# Kif22 (Kinesin-like protein KIF22) in Rattus norvegicus [Q5I0E8]

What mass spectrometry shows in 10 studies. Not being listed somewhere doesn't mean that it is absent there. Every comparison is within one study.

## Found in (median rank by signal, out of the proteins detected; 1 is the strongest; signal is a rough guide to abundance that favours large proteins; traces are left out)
heart primordium; #1600 of 7200 (1 study)
INS-1E cells; #3000 of 10000 (1 study)
primitive heart tube; #2500 of 7100 (1 study)
INS-1 832/13 cells; #1800 of 3200 (1 study)
spermatocytes; #2200 of 4300 (1 study)
astrocytes; #2200 of 3700 (1 study)
INS-1 cells; #2700 of 5000 (1 study)
R28 cells; #2500 of 4200 (1 study)
thymus; #2400 of 3800 (1 study)

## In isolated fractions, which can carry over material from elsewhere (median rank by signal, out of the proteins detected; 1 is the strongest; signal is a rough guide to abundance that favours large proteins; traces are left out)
INS-1E cells, membranes; #1400 of 9300 (1 study)
INS-1E cells, nucleus; #1400 of 9300 (1 study)

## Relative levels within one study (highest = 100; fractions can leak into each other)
fractions of INS-1E cells: nucleus 100, membranes 80, whole 30, cytoplasm 4

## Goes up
colonic epithelial cells isolated from male Wistar Munich rats; bile acid diet (1% w/w, 10 days) vs control diet: 1.3-fold (n=5)

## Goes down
rat INS-1E insulinoma cells; palmitate 0.4 mM (24 h) vs untreated: 1.5-fold (n=2)

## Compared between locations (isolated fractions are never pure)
Rattus norvegicus INS-1E cells; cytoplasm vs total lysate: 8.9-fold lower (n=3)
Rattus norvegicus INS-1E cells; membrane fraction vs total lysate: 2.2-fold higher (n=3)
Rattus norvegicus INS-1E cells; nucleus vs total lysate: 3.2-fold higher (n=3)